# Felis catus Acyl-CoA synthetase short-chain family member 3, mitochondrial (ACSS3) [A0ABI7XHX6]

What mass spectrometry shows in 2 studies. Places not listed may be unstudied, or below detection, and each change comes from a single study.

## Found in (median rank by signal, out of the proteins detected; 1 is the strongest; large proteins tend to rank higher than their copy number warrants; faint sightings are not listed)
oocytes | #860 of 3200 (1 study)
renal medulla | #930 of 2400 (1 study)
renal cortex | #1300 of 2600 (1 study)